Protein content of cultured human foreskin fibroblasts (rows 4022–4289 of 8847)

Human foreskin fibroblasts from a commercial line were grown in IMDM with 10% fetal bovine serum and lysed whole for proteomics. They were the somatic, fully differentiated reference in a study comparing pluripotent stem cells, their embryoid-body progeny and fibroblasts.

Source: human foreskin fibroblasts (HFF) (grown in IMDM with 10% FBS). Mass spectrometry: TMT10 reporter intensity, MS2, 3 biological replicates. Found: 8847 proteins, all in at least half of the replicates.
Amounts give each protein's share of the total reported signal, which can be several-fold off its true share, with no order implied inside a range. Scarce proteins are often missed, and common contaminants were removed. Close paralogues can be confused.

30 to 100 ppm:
ATP-binding cassette sub-family D member 1 (ABCD1) [P33897]; Actin-binding LIM protein 1 (ABLIM1) [O14639]; Actin-binding LIM protein 3 (ABLIM3) [O94929]; Acyl-CoA-binding domain-containing protein 6 (ACBD6) [Q9BR61]; Disintegrin and metalloproteinase domain-containing protein 17 (ADAM17) [P78536]; Type-1 angiotensin II receptor-associated protein (AGTRAP) [Q6RW13]; Axin interactor, dorsalization-associated protein (AIDA) [Q96BJ3]; RNA demethylase ALKBH5 (ALKBH5) [Q6P6C2]; Angiomotin-like protein 2 (AMOTL2) [Q9Y2J4]; Anoctamin-6 (ANO6) [Q4KMQ2]; Anthrax toxin receptor 2 (ANTXR2) [P58335]; Methylthioribulose-1-phosphate dehydratase (APIP) [Q96GX9]; MICOS complex subunit MIC27 (APOOL) [Q6UXV4]; Serine/threonine-protein kinase A-Raf (ARAF) [P10398]; Rho GDP-dissociation inhibitor 2 (ARHGDIB) [P52566]; ADP-ribosylation factor-like protein 1 (ARL1) [P40616]; ADP-ribosylation factor-like protein 15 (ARL15) [Q9NXU5]; ADP-ribosylation factor-like protein 6-interacting protein 4 (ARL6IP4) [Q66PJ3]; Beta-arrestin-1 (ARRB1) [P49407]; Cysteine protease ATG4B (ATG4B) [Q9Y4P1]; ATP synthase F(1) complex subunit delta, mitochondrial (ATP5F1D) [P30049].
V-type proton ATPase subunit F (ATP6V1F) [Q16864]; Beta-1,4-galactosyltransferase 4 (B4GALT4) [O60513]; BRISC and BRCA1-A complex member 1 (BABAM1) [Q9NWV8]; BPTF-associated chromatin complex component 1 (BACC1) [Q8IXM2]; BCAS3 microtubule associated cell migration factor (BCAS3) [Q9H6U6]; B-cell lymphoma/leukemia 10 (BCL10) [O95999]; Flavin reductase (NADPH) (BLVRB) [P30043]; BMP-2-inducible protein kinase (BMP2K) [Q9NSY1]; Serine hydrolase BPHL (BPHL) [Q86WA6]; Bromodomain-containing protein 3 (BRD3) [Q15059]; Uncharacterized protein C11orf98 (C11orf98) [E9PRG8]; Glycoprotein-N-acetylgalactosamine 3-beta-galactosyltransferase 1 (C1GALT1) [Q9NS00]; Caspase-4 (CASP4) [P49662]; Chromobox protein homolog 2 (CBX2) [Q14781]; Coiled-coil domain-containing protein 90B, mitochondrial (CCDC90B) [Q9GZT6]; G2/mitotic-specific cyclin-B2 (CCNB2) [O95067]; Cyclin-K (CCNK) [O75909]; Cyclin-T1 (CCNT1) [O60563]; CD99 antigen-like protein 2 (CD99L2) [Q8TCZ2]; Cell division cycle-associated 7-like protein (CDCA7L) [Q96GN5]; Cyclin-dependent kinase 16 (CDK16) [Q00536].
Cyclin-dependent kinase 5 (CDK5) [Q00535]; Cyclin-dependent kinase inhibitor 1 (CDKN1A) [P38936]; Serine/threonine-protein kinase Chk1 (CHEK1) [O14757]; Chitinase domain-containing protein 1 (CHID1) [Q9BWS9]; Rab proteins geranylgeranyltransferase component A 2 (CHML) [P26374]; Charged multivesicular body protein 1b (CHMP1B) [Q7LBR1]; H(+)/Cl(-) exchange transporter 3 (CLCN3) [P51790]; H(+)/Cl(-) exchange transporter 7 (CLCN7) [P51798]; Lipid scramblase CLPTM1L (CLPTM1L) [Q96KA5]; Protein canopy homolog 4 (CNPY4) [Q8N129]; CBP80/20-dependent translation initiation factor (CTIF) [O43310]; Cytochrome b5 (CYB5A) [P00167]; Disheveled-associated activator of morphogenesis 1 (DAAM1) [Q9Y4D1]; DDB1- and CUL4-associated factor 7 (DCAF7) [P61962]; DCN1-like protein 5 (DCUN1D5) [Q9BTE7]; ATP-dependent DNA helicase DDX31 (DDX31) [Q9H8H2]; ATP-dependent RNA helicase DDX3Y (DDX3Y) [O15523]; Dihydrofolate reductase (DHFR) [P00374]; Dihydroorotate dehydrogenase (quinone), mitochondrial (DHODH) [Q02127]; Dehydrogenase/reductase SDR family member 7B (DHRS7B) [Q6IAN0]; 2-oxoadipate dehydrogenase complex component E1 (DHTKD1) [Q96HY7].
tRNA-dihydrouridine(20) synthase [NAD(P)+]-like (DUS2) [Q9NX74]; Elongation factor 1-alpha 2 (EEF1A2) [Q05639]; Translation initiation factor eIF2B subunit epsilon (EIF2B5) [Q13144]; ER membrane protein complex subunit 10 (EMC10) [Q5UCC4]; Endoplasmic reticulum membrane protein complex subunit 7 (EMC7) [Q9NPA0]; General transcription and DNA repair factor IIH helicase/translocase subunit XPB (ERCC3) [P19447]; Endoplasmic reticulum-Golgi intermediate compartment protein 2 (ERGIC2) [Q96RQ1]; Nuclease EXOG, mitochondrial (EXOG) [Q9Y2C4]; Exosome complex component RRP42 (EXOSC7) [Q15024]; Constitutive coactivator of PPAR-gamma-like protein 2 (FAM120C) [Q9NX05]; F-box only protein 22 (FBXO22) [Q8NEZ5]; F-box only protein 30 (FBXO30) [Q8TB52]; F-box/WD repeat-containing protein 11 (FBXW11) [Q9UKB1]; Peptidyl-prolyl cis-trans isomerase FKBP14 (FKBP14) [Q9NWM8]; Formin-2 (FMN2) [Q9NZ56]; Protein FRG1 (FRG1) [Q14331]; FERM domain-containing protein 8 (FRMD8) [Q9BZ67]; Protein furry homolog (FRY) [Q5TBA9]; UAP56-interacting factor (FYTTD1) [Q96QD9]; Lysosomal alpha-glucosidase (GAA) [P10253]; GA-binding protein alpha chain (GABPA) [Q06546].
Polypeptide N-acetylgalactosaminyltransferase 5 (GALNT5) [Q7Z7M9]; Gigaxonin (GAN) [Q9H2C0]; Guanine nucleotide-binding protein G(i) subunit alpha-3 (GNAI3) [P08754]; Guanine nucleotide-binding protein G(q) subunit alpha (GNAQ) [P50148]; Guanine nucleotide-binding protein G(I)/G(S)/G(T) subunit beta-2 (GNB2) [P62879]; Glucosamine-6-phosphate deaminase 2 (GNPDA2) [Q8TDQ7]; G patch domain-containing protein 1 (GPATCH1) [Q9BRR8]; Glycogen synthase kinase-3 alpha (GSK3A) [P49840]; Glutathione S-transferase C-terminal domain-containing protein (GSTCD) [Q8NEC7]; Glutathione S-transferase Mu 3 (GSTM3) [P21266]; General transcription factor IIH subunit 2-like protein (GTF2H2C) [Q6P1K8]; GDH/6PGL endoplasmic bifunctional protein (H6PD) [O95479]; HAUS augmin-like complex subunit 3 (HAUS3) [Q68CZ6]; HAUS augmin-like complex subunit 5 (HAUS5) [O94927]; E3 ISG15--protein ligase HERC5 (HERC5) [Q9UII4]; High mobility group nucleosome-binding domain-containing protein 5 (HMGN5) [P82970]; Alpha-internexin (INA) [Q16352]; Inhibitor of growth protein 1 (ING1) [Q9UK53]; Type II inositol 1,4,5-trisphosphate 5-phosphatase (INPP5B) [P32019]; Integrator complex subunit 6 (INTS6) [Q9UL03]; Interferon regulatory factor 2-binding protein 1 (IRF2BP1) [Q8IU81].
Insulin receptor substrate 2 (IRS2) [Q9Y4H2]; BTB/POZ domain-containing adapter for CUL3-mediated RhoA degradation protein 3 (KCTD10) [Q9H3F6]; Lysine-specific demethylase 2B (KDM2B) [Q8NHM5]; Uncharacterized protein KIAA1671 (KIAA1671) [Q9BY89]; Kinesin-like protein KIF13B (KIF13B) [Q9NQT8]; Kinesin-like protein KIF16B (KIF16B) [Q96L93]; Kelch-like protein 11 (KLHL11) [Q9NVR0]; Outer kinetochore KNL1 complex subunit KNL1 (KNL1) [Q8NG31]; Kinase suppressor of Ras 1 (KSR1) [Q8IVT5]; Ladinin-1 (LAD1) [O00515]; Ragulator complex protein LAMTOR1 (LAMTOR1) [Q6IAA8]; Ragulator complex protein LAMTOR5 (LAMTOR5) [O43504]; LIM domain kinase 2 (LIMK2) [P53671]; LLGL scribble cell polarity complex component 2 (LLGL2) [Q6P1M3]; Lon protease homolog 2, peroxisomal (LONP2) [Q86WA8]; Lysophosphatidylcholine acyltransferase 2 (LPCAT2) [Q7L5N7]; U6 snRNA-associated Sm-like protein LSm3 (LSM3) [P62310]; Lipolysis-stimulated lipoprotein receptor (LSR) [Q86X29]; Melanoma-associated antigen D4 (MAGED4) [Q96JG8]; Microtubule-associated protein RP/EB family member 3 (MAPRE3) [Q9UPY8]; Mediator of RNA polymerase II transcription subunit 24 (MED24) [O75448].
Mitochondrial fission factor (MFF) [Q9GZY8]; DNA-3-methyladenine glycosylase (MPG) [P29372]; Large ribosomal subunit protein bL17m (MRPL17) [Q9NRX2]; Large ribosomal subunit protein mL46 (MRPL46) [Q9H2W6]; Large ribosomal subunit protein mL50 (MRPL50) [Q8N5N7]; Large ribosomal subunit protein mL52 (MRPL52) [Q86TS9]; Small ribosomal subunit protein uS2m (MRPS2) [Q9Y399]; Large ribosomal subunit protein mL65 (MRPS30) [Q9NP92]; Myotubularin-related protein 12 (MTMR12) [Q9C0I1]; Nicotinate phosphoribosyltransferase (NAPRT) [Q6XQN6]; Nuclear cap-binding protein subunit 2 (NCBP2) [P52298]; Nuclear distribution protein nudE homolog 1 (NDE1) [Q9NXR1]; NADH dehydrogenase [ubiquinone] 1 alpha subcomplex subunit 12 (NDUFA12) [Q9UI09]; NADH dehydrogenase [ubiquinone] 1 alpha subcomplex subunit 13 (NDUFA13) [Q9P0J0]; Magnesium transporter NIPA2 (NIPA2) [Q8N8Q9]; Protein NipSnap homolog 2 (NIPSNAP2) [O75323]; Nischarin (NISCH) [Q9Y2I1]; Deaminated glutathione amidase (NIT1) [Q86X76]; NOP protein chaperone 1 (NOPCHAP1) [Q8N5I9]; Probable aminopeptidase NPEPL1 (NPEPL1) [Q8NDH3]; COUP transcription factor 2 (NR2F2) [P24468].
28S rRNA (cytosine-C(5))-methyltransferase (NSUN5) [Q96P11]; Cytosolic 5'-nucleotidase 3A (NT5C3A) [Q9H0P0]; 5'-nucleotidase domain-containing protein 3 (NT5DC3) [Q86UY8]; Protein N-terminal asparagine amidohydrolase (NTAN1) [Q96AB6]; NudC domain-containing protein 2 (NUDCD2) [Q8WVJ2]; Bis(5'-nucleosyl)-tetraphosphatase [asymmetrical] (NUDT2) [P50583]; Origin recognition complex subunit 5 (ORC5) [O43913]; Platelet-activating factor acetylhydrolase IB subunit alpha2 (PAFAH1B2) [P68402]; Paralemmin-3 (PALM3) [A6NDB9]; Programmed cell death protein 2-like (PDCD2L) [Q9BRP1]; [Pyruvate dehydrogenase (acetyl-transferring)] kinase isozyme 3, mitochondrial (PDK3) [Q15120]; PDZ domain-containing protein 8 (PDZD8) [Q8NEN9]; Peroxisomal biogenesis factor 3 (PEX3) [P56589]; PHD and RING finger domain-containing protein 1 (PHRF1) [Q9P1Y6]; Peptidyl-prolyl cis-trans isomerase NIMA-interacting 4 (PIN4) [Q9Y237]; Phosphatidylinositol 4-phosphate 5-kinase type-1 gamma (PIP5K1C) [O60331]; Pirin (PIR) [O00625]; Urokinase plasminogen activator surface receptor (PLAUR) [Q03405]; Pleckstrin homology domain-containing family M member 2 (PLEKHM2) [Q8IWE5]; Phosphomannomutase 1 (PMM1) [Q92871]; Mismatch repair endonuclease PMS2 (PMS2) [P54278].
DNA polymerase beta (POLB) [P06746]; DNA-directed RNA polymerase I subunit RPA43 (POLR1F) [Q3B726]; DNA-directed RNA polymerase I subunit RPA34 (POLR1G) [O15446]; Serine/threonine-protein phosphatase 2B catalytic subunit beta isoform (PPP3CB) [P16298]; Serine/threonine-protein phosphatase 4 catalytic subunit (PPP4C) [P60510]; Guanine nucleotide-exchange factor SEC12 (PREB) [Q9HCU5]; Ribose-phosphate pyrophosphokinase 2 (PRPS2) [P11908]; Protein PRR14L (PRR14L) [Q5THK1]; N-acetyltaurine hydrolase (PTER) [Q96BW5]; Prostaglandin G/H synthase 2 (PTGS2) [P35354]; Tyrosine-protein phosphatase non-receptor type 6 (PTPN6) [P29350]; Peptidyl-tRNA hydrolase 2, mitochondrial (PTRH2) [Q9Y3E5]; Putative peptidyl-tRNA hydrolase PTRHD1 (PTRHD1) [Q6GMV3]; Ras-related protein Rab-43 (RAB43) [Q86YS6]; Ras-related protein Rab-6B (RAB6B) [Q9NRW1]; Geranylgeranyl transferase type-2 subunit beta (RABGGTB) [P53611]; Rap guanine nucleotide exchange factor 1 (RAPGEF1) [Q13905]; RanBP-type and C3HC4-type zinc finger-containing protein 1 (RBCK1) [Q9BYM8]; RNA-binding protein 42 (RBM42) [Q9BTD8]; Rabenosyn-5 (RBSN) [Q9H1K0]; E3 ubiquitin-protein ligase RBX1 (RBX1) [P62877].
Inactive rhomboid protein 1 (RHBDF1) [Q96CC6]; Rhophilin-2 (RHPN2) [Q8IUC4]; Ribosomal oxygenase 1 (RIOX1) [Q9H6W3]; E3 ubiquitin-protein ligase RNF31 (RNF31) [Q96EP0]; RNA polymerase II-associated protein 1 (RPAP1) [Q9BWH6]; Putative RNA polymerase II subunit B1 CTD phosphatase RPAP2 (RPAP2) [Q8IXW5]; Ribulose-phosphate 3-epimerase (RPE) [Q96AT9]; Ribosome production factor 1 (RPF1) [Q9H9Y2]; Ribosomal protein uL30-like (RPL7L1) [Q6DKI1]; Reticulon-1 (RTN1) [Q16799]; Secretory carrier-associated membrane protein 2 (SCAMP2) [O15127]; Sec1 family domain-containing protein 2 (SCFD2) [Q8WU76]; Semaphorin-4C (SEMA4C) [Q9C0C4]; Sentrin-specific protease 6 (SENP6) [Q9GZR1]; Serine incorporator 3 (SERINC3) [Q13530]; Splicing factor, suppressor of white-apricot homolog (SFSWAP) [Q12872]; Leucine-rich repeat protein SHOC-2 (SHOC2) [Q9UQ13]; SKA complex subunit 1 (SKA1) [Q96BD8]; Solute carrier family 12 member 9 (SLC12A9) [Q9BXP2]; Mitochondrial carnitine/acylcarnitine carrier protein (SLC25A20) [O43772]; Choline transporter-like protein 1 (SLC44A1) [Q8WWI5].
Anion exchange protein 2 (SLC4A2) [P04920]; Mothers against decapentaplegic homolog 3 (SMAD3) [P84022]; Small integral membrane protein 12 (SMIM12) [Q96EX1]; Smoothelin-like protein 2 (SMTNL2) [Q2TAL5]; U1 small nuclear ribonucleoprotein C (SNRPC) [P09234]; Small nuclear ribonucleoprotein Sm D1 (SNRPD1) [P62314]; Beta-1-syntrophin (SNTB1) [Q13884]; Sorting nexin-7 (SNX7) [Q9UNH6]; Mitochondrial inner membrane m-AAA protease component paraplegin (SPG7) [Q9UQ90]; Protein SPT2 homolog (SPTY2D1) [Q68D10]; Serine/arginine repetitive matrix protein 1 (SRRM1) [Q8IYB3]; Serine/arginine-rich splicing factor 10 (SRSF10) [O75494]; Protein phosphatase Slingshot homolog 1 (SSH1) [Q8WYL5]; Translocon-associated protein subunit alpha (SSR1) [P43307]; Translocon-associated protein subunit gamma (SSR3) [Q9UNL2]; Signal-transducing adaptor protein 2 (STAP2) [Q9UGK3]; Syntaxin-2 (STX2) [P32856]; Synaptophysin-like protein 1 (SYPL1) [Q16563]; Translational activator of cytochrome c oxidase 1 (TACO1) [Q9BSH4]; Transcription initiation factor TFIID subunit 3 (TAF3) [Q5VWG9]; Phosphatidate cytidylyltransferase, mitochondrial (TAMM41) [Q96BW9].
tRNA (32-2'-O)-methyltransferase regulator THADA (THADA) [Q6YHU6]; THO complex subunit 7 (THOC7) [Q6I9Y2]; Thy-1 membrane glycoprotein (THY1) [P04216]; Mitochondrial import inner membrane translocase subunit Tim8 B (TIMM8B) [Q9Y5J9]; Mitochondrial import inner membrane translocase subunit Tim9 (TIMM9) [Q9Y5J7]; Serine/threonine-protein kinase tousled-like 2 (TLK2) [Q86UE8]; Transmembrane protein 11, mitochondrial (TMEM11) [P17152]; Transmembrane protein 192 (TMEM192) [Q8IY95]; Transmembrane protein 209 (TMEM209) [Q96SK2]; Thioredoxin-related transmembrane protein 2 (TMX2) [Q9Y320]; DNA topoisomerase 2-binding protein 1 (TOPBP1) [Q92547]; TNF receptor-associated factor 2 (TRAF2) [Q12933]; Translocating chain-associated membrane protein 2 (TRAM2) [Q15035]; Trafficking protein particle complex subunit 9 (TRAPPC9) [Q96Q05]; Testis-specific Y-encoded-like protein 5 (TSPYL5) [Q86VY4]; Ubiquitin-associated protein 1 (UBAP1) [Q9NZ09]; Ubiquitin-conjugating enzyme E2 E3 (UBE2E3) [Q969T4]; Ubiquitin-conjugating enzyme E2 S (UBE2S) [Q16763]; E3 ubiquitin-protein ligase UBR3 (UBR3) [Q6ZT12]; UBX domain-containing protein 6 (UBXN6) [Q9BZV1]; Protein unc-119 homolog B (UNC119B) [A6NIH7].
RING finger protein unkempt homolog (UNK) [Q9C0B0]; Vesicle-associated membrane protein 7 (VAMP7) [P51809]; Vang-like protein 1 (VANGL1) [Q8TAA9]; Spermatogenesis-defective protein 39 homolog (VIPAS39) [Q9H9C1]; Vesicle transport through interaction with t-SNAREs homolog 1A (VTI1A) [Q96AJ9]; tRNA (guanine-N(7)-)-methyltransferase non-catalytic subunit WDR4 (WDR4) [P57081]; Wolframin (WFS1) [O76024]; WAS/WASL-interacting protein family member 2 (WIPF2) [Q8TF74]; WD repeat domain phosphoinositide-interacting protein 1 (WIPI1) [Q5MNZ9]; Tyrosine--tRNA ligase, mitochondrial (YARS2) [Q9Y2Z4]; Tyrosine-protein kinase Yes (YES1) [P07947]; Protein YIPF3 (YIPF3) [Q9GZM5]; YTH domain-containing family protein 1 (YTHDF1) [Q9BYJ9]; Zinc finger C3HC-type protein 1 (ZC3HC1) [Q86WB0]; Zinc finger protein 625 (ZNF625) [Q96I27]; Protein ZNRD2 (ZNRD2) [O60232].